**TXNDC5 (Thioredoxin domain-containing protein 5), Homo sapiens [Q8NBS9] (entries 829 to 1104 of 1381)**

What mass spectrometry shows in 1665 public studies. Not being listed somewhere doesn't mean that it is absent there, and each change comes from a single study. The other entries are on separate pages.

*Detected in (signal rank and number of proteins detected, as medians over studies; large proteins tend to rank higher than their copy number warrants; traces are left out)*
• CD8+ T cell clones  #1000 of 2800 (1 study)
• CHP-212 cells  #830 of 1900 (1 study)
• meninges  #1000 of 2800 (2 studies, 600 to 1400)
• blood  #1100 of 3400 (1 study)
• THP-1 macrophages (Homo sapiens with Vaccinia virus)  #1700 of 7200 (1 study)
• heart  #1200 of 3500 (4 studies, 720 to 1800)
• pancreatic ductal adenocarcinoma xenograft (Homo sapiens with Mus musculus)  #1000 of 2800 (1 study)
• skin-derived mast cells  #1300 of 4100 (1 study)
• lymph node perfusate  #770 of 1500 (1 study)
• embryo  #690 of 1200 (1 study)
• intervertebral disc (Homo sapiens with Mycobacterium tuberculosis)  #740 of 1400 (1 study)
• cerebral cortex  #1500 of 5600 (3 studies, 1500 to 1600)
• P12-ICHIKAWA cells  #1200 of 3300 (1 study)
• THP-1 macrophages  #1400 of 4800 (9 studies, middle half 920 to 1500)
• SEM cells  #1800 of 8100 (1 study)
• brain  #1400 of 4500 (4 studies, 910 to 2600)
• brain organoids (Homo sapiens with Oropouche virus)  #1500 of 5200 (1 study)
• intervertebral disc  #780 of 1400 (1 study)
• mural thrombus  #880 of 1700 (1 study)
• surgical drain fluid  #870 of 1700 (1 study)
• perirhinal cortex  #1500 of 4900 (1 study)
• alveoli  #800 of 1400 (1 study)
• SUIT-2.028 cells  #890 of 1700 (1 study)
• small airway  #1100 of 2600 (1 study)
• SUP-T1 cells  #1100 of 2700 (2 studies, 840 to 1400)
• saliva  #690 of 1000 (1 study)
• LNCaP AI cells  #1800 of 6700 (1 study)
• outer annulus fibrosus  #850 of 1500 (1 study)
• trigeminal ganglion  #1100 of 2300 (1 study)
• bronchoalveolar lavage fluid  #1000 of 1900 (4 studies, 170 to 1200)
• induced regulatory T cells  #1400 of 3500 (1 study)
• RD cells (Homo sapiens with Enterovirus A71)  #1200 of 2600 (1 study)
• ABC-1 cells  #1300 of 3300 (1 study)
• thymus  #1300 of 3100 (1 study)
• blood neutrophils  #1500 of 3900 (8 studies, middle half 1200 to 1600)
• pluripotent stem cell-derived neurons  #1500 of 4100 (1 study)
• prefrontal cortex  #2300 of 8500 (1 study)
• ocular surface  #1000 of 1600 (1 study)
• KM12L4a cells  #1900 of 5600 (1 study)
• soleus muscle  #1600 of 3600 (1 study)
• stratum corneum  #1600 of 3500 (1 study)
• ventricular zone  #1300 of 2600 (1 study)
• parietal cortex  #1700 of 3700 (1 study)
• entorhinal cortex  #1900 of 4800 (1 study)
• skeletal muscle  #1700 of 3700 (6 studies, 910 to 3400)
• regulatory T cells  #1600 of 3100 (1 study)
• CA1 region of hippocampus  #2000 of 5300 (1 study)
• premotor cortex  #1700 of 3700 (1 study)
• temporal cortex  #2000 of 4800 (2 studies, 1900 to 2100)
• white matter  #2100 of 5200 (2 studies, 1900 to 2300)
• olfactory bulb  #1600 of 2700 (1 study)
• hippocampal graft (Homo sapiens with Mus musculus)  #2700 of 7600 (1 study)
• dorsolateral prefrontal cortex  #1700 of 2800 (1 study)
• middle temporal gyrus  #1800 of 3200 (1 study)
• neutrophils  #1700 of 2900 (5 studies, 560 to 2800)
• sensorimotor cortex  #1800 of 3200 (1 study)
• Purkinje cells  #1900 of 3400 (1 study)
• dentate gyrus  #2400 of 4900 (1 study)
• sperm  #2400 of 5000 (4 studies, 1600 to 2700)
• memory T cells  #2600 of 5500 (1 study)
• hippocampus  #2300 of 4200 (3 studies, 2000 to 2400)
• occipital cortex  #2200 of 3800 (1 study)
• CD3+ T cells  #2000 of 3100 (1 study)
• temporal lobe  #2400 of 3800 (1 study)
• frontal cortex  #2600 of 4100 (3 studies, 2200 to 4300)
• cerebellum  #2600 of 3800 (1 study)
• naive T cells  #3300 of 5400 (1 study)

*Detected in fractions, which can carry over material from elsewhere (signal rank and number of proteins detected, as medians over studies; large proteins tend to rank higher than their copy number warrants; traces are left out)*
• myeloma plasma cells, cell surface  #5 of 2000 (1 study)
• IMR-90 cells, soluble fraction  #16 of 7100 (1 study)
• HEK293T cells, REEP5-positive ER membrane vesicles  #23 of 3700 (1 study)
• RPMI 8226 cells, cell surface  #20 of 2900 (2 studies, 12 to 29)
• MM.1S cells, cell surface  #26 of 2900 (1 study)
• MDA-MB-231 cells, membranes  #33 of 4300 (1 study)
• umbilical vein endothelial cells, mitochondria (Homo sapiens with Acinetobacter baumannii)  #26 of 2600 (1 study)
• engineered vascular tissue, soluble extract  #47 of 8100 (1 study)
• umbilical vein endothelial cells, mitochondria  #30 of 2900 (1 study)
• L363 cells, cell surface  #36 of 3000 (1 study)
• plasma cells, cell surface  #48 of 3500 (1 study)
• HUVEC, culture medium  #51 of 3100 (1 study)
• AMO-1 cells, cell surface  #50 of 2600 (3 studies, 45 to 100)
• fibroblasts, mitochondria-enriched membranes  #56 of 3100 (1 study)
• K562 cells, mitochondria soluble fraction  #49 of 2200 (1 study)
• MCF7 cells, nucleus  #41 of 980 (1 study)
• HUVEC, extracellular matrix deposit  #56 of 1700 (1 study)
• HEK293T cells, microsomes  #120 of 6400 (1 study)
• fibroblasts, mitochondria  #73 of 2300 (1 study)
• glioblastoma cells, mitochondria-associated membranes  #140 of 7500 (1 study)
• stomach, ultrafiltrate below 10 kDa  #81 of 1700 (1 study)
• HEK293 cells, mitochondria  #110 of 3100 (6 studies, 87 to 460)
• H1299 cells, extracellular vesicles  #55 of 640 (1 study)
• HEK293T cells, SEC61b-positive ER membrane vesicles  #100 of 1700 (1 study)
• PC-3 cells, membranes  #170 of 4600 (1 study)
• HBEC34-KT cells, culture medium  #93 of 1400 (1 study)
• endothelial cells, soluble fraction  #59 of 530 (1 study)
• pancreatic stellate cells, culture medium  #120 of 2100 (1 study)
• foreskin fibroblasts, cytoplasm  #210 of 5900 (1 study)
• HCT116 cells, membranes  #170 of 3800 (1 study)
• HepG2 cells, culture medium  #97 of 1100 (1 study)
• NB-EBC1 cells, plasma membrane  #220 of 5000 (1 study)
• HEK293F cells, microsomes  #180 of 3500 (1 study)
• brain microvascular endothelial cells, extracellular vesicles  #150 of 2200 (2 studies, 66 to 230)
• HEK293 cells, nucleoplasm  #200 of 4000 (1 study)
• fibroblasts, organelles  #260 of 6700 (1 study)
• ARPE-19 cells, late endosomes  #160 of 2400 (1 study)
• liver, microsomes  #200 of 3800 (1 study)
• fibroblasts, organelles (Homo sapiens with Murine respirovirus)  #270 of 6700 (1 study)
• U2OS cells, mitochondria-enriched membranes  #210 of 3900 (1 study)
• MIA PaCa-2 cells, soluble fraction  #150 of 2000 (1 study)
• CD138+ myeloma plasma cells, cell surface  #76 of 510 (1 study)
• U2OS cells, mitochondrial membranes  #200 of 3600 (1 study)
• pancreatic ductal adenocarcinoma cells, secretome  #190 of 3100 (1 study)
• K562 cells, mitochondria insoluble fraction  #180 of 2700 (1 study)
• bone marrow mesenchymal stromal cells, culture medium  #160 of 1900 (1 study)
• MDA-MB-231 cells, cell surface  #79 of 450 (1 study)
• HF-TERT fibroblasts, cell surface (Homo sapiens with human cytomegalovirus)  #160 of 1700 (1 study)
• dermis, salt-extractable matrix  #96 of 640 (1 study)
• fibroblasts, nucleus (Homo sapiens with Murine respirovirus)  #310 of 6600 (1 study)
• cancer-associated myofibroblasts, culture medium  #120 of 1000 (1 study)
• coronary artery endothelial cells, nucleus  #130 of 1200 (1 study)
• appendix, lysosome-enriched fraction  #180 of 2100 (1 study)
• NLF cells, plasma membrane  #260 of 4300 (1 study)
• fibroblasts, nucleus  #320 of 6600 (1 study)
• ARPE-19 cells, early endosomes  #200 of 2600 (1 study)
• RKO cells, culture medium  #180 of 2200 (1 study)
• adipocytes, culture medium  #160 of 1600 (1 study)
• pancreatic cancer stem cells, culture medium  #160 of 1400 (1 study)
• endothelial cell-pericyte junctions, cell-cell junctions  #110 of 630 (1 study)
• SW1573 cells, culture medium  #130 of 970 (1 study)
• pancreatic cancer cells, culture medium  #160 of 1300 (1 study)
• cancer-associated fibroblasts, culture medium  #290 of 4100 (1 study)
• stem cells from human exfoliated deciduous teeth, culture medium  #210 of 2100 (1 study)
• metastatic melanoma tissue, extracellular vesicles  #360 of 6000 (1 study)
• SH-SY5Y cells, cell surface  #220 of 2300 (1 study)
• HEK293F cells, cytoplasm  #360 of 5700 (1 study)
• SUM159PT cells, lipid droplets  #120 of 620 (1 study)
• SiHa cells, cytoplasm  #220 of 2200 (1 study)
• aorta, anion exchange early peak  #160 of 1200 (1 study)
• placenta, culture medium  #110 of 490 (1 study)
• retinal pigment epithelium, mitochondria-enriched fraction  #310 of 4100 (1 study)
• engineered vascular tissue, ECM-enriched extract (guanidine)  #430 of 7800 (1 study)
• dental pulp stem cells, culture medium  #240 of 2300 (1 study)
• NCCIT cells, membranes  #290 of 3400 (1 study)
• H1650 cells, culture medium  #130 of 730 (1 study)
• DOK cells, migrasomes  #240 of 2300 (1 study)
• HEK293T cells, lysosomes  #270 of 2700 (1 study)
• SH-SY5Y cells, plasma membrane  #350 of 4600 (1 study)
• ASC52telo cells, extracellular vesicles  #310 of 3700 (1 study)
• HAP1 cells, mitochondria  #280 of 2700 (1 study)
• glioblastoma cells, culture medium  #260 of 2300 (2 studies, 180 to 330)
• HEK293 cells, soluble fraction  #350 of 4300 (1 study)
• BxPC-3 cells, culture medium  #270 of 2600 (1 study)
• MIA PaCa-2 cells, culture medium  #280 of 2500 (3 studies, 260 to 340)
• 3D bone model, culture medium  #260 of 2300 (1 study)
• HCT116 cells, cytoplasm  #300 of 3000 (2 studies, 190 to 420)
• HEK293T cells, mitochondria  #300 of 2800 (2 studies, 180 to 410)
• H1703 cells, culture medium  #190 of 1100 (1 study)
• induced pluripotent stem cells, mitochondria-enriched membranes  #330 of 3300 (1 study)
• trophectoderm stem cells, cell surface  #180 of 1000 (1 study)
• mesenchymal stem cells, culture medium  #180 of 950 (1 study)
• adipose-derived stem cells, culture medium  #150 of 700 (1 study)
• SUP-B15 cells, cell surface  #280 of 2300 (1 study)
• amniotic mesenchymal stem cells, culture medium  #180 of 970 (1 study)
• DiFi cells, supermeres  #190 of 1100 (2 studies, 79 to 310)
• NGP cells, plasma membrane  #440 of 5500 (1 study)
• HCT116 cells, culture medium  #300 of 2400 (2 studies, 260 to 330)
• MCF7 cells, membrane and organelle fraction  #260 of 1800 (1 study)
• keratinocytes, culture medium  #230 of 1400 (2 studies, 210 to 250)
• SK-N-AS cells, plasma membrane  #410 of 4400 (1 study)
• adipocytes, mitochondria  #280 of 2000 (1 study)
• brain microvascular endothelial cells, culture medium  #260 of 1700 (1 study)
• vascular smooth muscle cells, extracellular matrix  #140 of 480 (1 study)
• U2OS cells, mitochondria  #290 of 2100 (1 study)
• H3255 cells, culture medium  #180 of 840 (1 study)
• adipose-derived mesenchymal stromal cells, culture medium  #190 of 880 (3 studies, 150 to 200)
• C-33 A cells, cytoplasm  #320 of 2300 (1 study)
• leukocyte- and platelet-rich fibrin, culture medium  #200 of 900 (1 study)
• HEK293 cells, exported nanoparticle-condensate complexes  #340 of 2500 (1 study)
• Huh7 cells, culture medium  #260 of 1400 (1 study)
• lung, soluble fraction  #330 of 2300 (1 study)
• A549 cells, early endosomes (Homo sapiens with Influenza A virus)  #600 of 7400 (1 study)
• HEK293T cells, gel filtration complex fractions  #280 of 1500 (1 study)
• MDA-MB-231 cells, extracellular vesicles  #300 of 1800 (3 studies, 180 to 600)
• LoVo cells, culture medium  #330 of 2100 (1 study)
• MDA-MB-231 cells, cytosol  #460 of 4200 (1 study)
• vascular smooth muscle cells, extracellular vesicles  #440 of 3900 (1 study)
• BJ fibroblasts, protein aggregates  #280 of 1500 (1 study)
• LS1034 cells, culture medium  #560 of 5700 (1 study)
• KM12L4a cells, culture medium  #390 of 2700 (1 study)
• N/TERT keratinocytes, cell surface  #400 of 2800 (1 study)
• colorectal cancer organoids, culture medium  #460 of 3700 (1 study)
• SH-SY5Y cells, extracellular neuromelanin-like granules  #330 of 1900 (1 study)
• aorta, whole extract  #340 of 2000 (1 study)
• mesenchymal stromal cells, extracellular vesicles  #360 of 2200 (1 study)
• H522 cells, culture medium  #270 of 1300 (1 study)
• HCT116 cells, nucleus  #500 of 4100 (2 studies, 220 to 780)
• IMR-90 cells, insoluble fraction  #670 of 7300 (1 study)
• omentum, extracellular matrix  #210 of 730 (1 study)
• TOM-1 cells, cell surface  #380 of 2300 (1 study)
• LAPC-4 cells, extracellular vesicles  #600 of 5600 (1 study)
• PC-3 cells, extracellular vesicles  #490 of 3600 (1 study)
• colorectal cancer cell lines, culture medium  #520 of 4100 (1 study)
• H1975 cells, culture medium  #280 of 1200 (1 study)
• PANC-1 cells, culture medium  #330 of 1600 (3 studies, 230 to 430)
• HepG2 cells, mitochondria  #340 of 1700 (1 study)
• breast cancer cell lines, culture medium  #320 of 1500 (1 study)
• RPE1 cells, DNA-protein cross-links  #390 of 2200 (1 study)
• KG-1a cells, SMA-resistant membranes  #430 of 2700 (1 study)
• pancreatic cancer cell lines, culture medium  #550 of 4100 (1 study)
• liver, RIPA-soluble fraction  #400 of 2200 (1 study)
• Caco-2 cells, culture medium  #390 of 2100 (2 studies, 230 to 550)
• MCF-7 cells, extracellular vesicles  #270 of 940 (3 studies, 83 to 270)
• NCI-H358 cells in decellularized lung scaffold, extracellular matrix extract (Homo sapiens with Rattus norvegicus)  #480 of 3000 (1 study)
• SW480 cells, culture medium  #530 of 3700 (2 studies, 400 to 660)
• SK-N-BE(2)-C cells, plasma membrane  #620 of 4900 (1 study)
• lung cancer cell lines, culture medium  #570 of 4100 (1 study)
• platelets, secretome  #390 of 1900 (1 study)
• NBL-S cells, plasma membrane  #620 of 4800 (1 study)
• myotubes, culture medium  #450 of 2500 (1 study)
• A549 cells, late endosomes (Homo sapiens with Influenza A virus)  #770 of 7200 (1 study)
• THP-1 macrophages, lipid droplets  #370 of 1600 (1 study)
• HEK293 cells, cytosol  #550 of 3500 (1 study)
• MDA-MB-231 cells, culture medium  #500 of 2800 (2 studies, 450 to 540)
• IMR-90 cells, lysosomes  #340 of 1300 (1 study)
• trophectoderm stem cells, nanovesicles  #430 of 2100 (1 study)
• liver, low-speed pellet  #570 of 3600 (1 study)
• EBV B lymphoblastoid cells, cell surface  #500 of 2700 (1 study)
• BV-173 cells, cell surface  #480 of 2500 (1 study)
• HCC4018 cells, culture medium  #380 of 1500 (1 study)
• skin, amyloid fibril extract  #430 of 1900 (1 study)
• U937 cells, culture medium  #450 of 2100 (1 study)
• lung, extracellular vesicles  #420 of 1800 (1 study)
• fibroblasts, culture medium  #420 of 1700 (1 study)
• NCI-H2081 cells, culture medium  #390 of 1400 (1 study)
• ascites, extracellular vesicles  #560 of 2900 (1 study)
• aorta, anion exchange late peak  #420 of 1700 (1 study)
• 16HBE14o- cells, microvesicles  #650 of 3800 (1 study)
• Kelly cells, plasma membrane  #620 of 3400 (1 study)
• MHCCLM3 cells, extracellular vesicles  #410 of 1500 (1 study)
• HEK293 cells, culture medium  #470 of 1900 (2 studies, 360 to 570)
• virions (Human betaherpesvirus 5 with Homo sapiens)  #510 of 2300 (2 studies, 320 to 710)
• WI-26 fibroblasts, culture medium  #480 of 2000 (1 study)
• HEK293F cells, sucrose cushion pellet  #490 of 2000 (1 study)
• MHCC97L cells, extracellular vesicles  #420 of 1500 (1 study)
• H2228 cells, culture medium  #400 of 1300 (1 study)
• iPSC-derived astrocytes, extracellular vesicles (Homo sapiens with JC polyomavirus)  #660 of 3600 (1 study)
• IMR-5 cells, plasma membrane  #760 of 4500 (1 study)
• liver, RIPA-insoluble fraction  #450 of 1600 (1 study)
• HNSCC cell lines, culture medium  #630 of 3000 (1 study)
• cerebral cortex, microvessels  #910 of 6100 (1 study)
• MEG-01 cells, secretome  #560 of 2300 (1 study)
• MOLM-13 cells, mitochondria  #540 of 2100 (1 study)
• HPDE cells, culture medium  #520 of 2000 (1 study)
• brain white matter, myelin  #800 of 4600 (1 study)
• HEK293T cells, FUS droplets  #580 of 2400 (1 study)
• HT-29 cells, culture medium  #550 of 2200 (1 study)
• MIA PaCa-2 cells, membranes  #580 of 2300 (1 study)
• neuroblastoma xenograft, plasma membrane  #800 of 4300 (1 study)
• iPSC-derived astrocytes, culture medium  #690 of 3100 (1 study)
• K562 cells, mitochondria  #700 of 3100 (1 study)
• T128 cells, cell surface  #660 of 2800 (1 study)
• COLO 205 cells, culture medium  #590 of 2200 (1 study)
• MDA-MB-468 cells, culture medium  #620 of 2400 (1 study)
• BEAS-2B cells, cytoplasm  #780 of 3800 (1 study)
• BLaER1 cells, chromatin  #880 of 4800 (1 study)
• fibroblasts, cytosol (Homo sapiens with Murine respirovirus)  #990 of 5900 (1 study)
• apoptotic bodies, extracellular vesicles  #610 of 2200 (1 study)
• Huh7 cells, cytoplasm  #980 of 5700 (1 study)
• HEK293T cells, extracellular vesicles  #860 of 4200 (1 study)
• fibroblasts, cytosol  #1100 of 6100 (1 study)
• pancreatic cancer cell lines, cell surface  #820 of 3600 (1 study)
• K562 cells, NP-40-soluble fraction  #1000 of 5400 (1 study)
• virions (Zaire ebolavirus with Homo sapiens)  #830 of 3300 (1 study)
• blood plasma, depleted of abundant proteins  #920 of 3900 (2 studies, 740 to 1100)
• iPSC-derived astrocytes, extracellular vesicles  #890 of 3600 (1 study)
• Jurkat cells, extracellular vesicles  #1000 of 4600 (1 study)
• naive pluripotent stem cells, chromatin  #1200 of 5600 (1 study)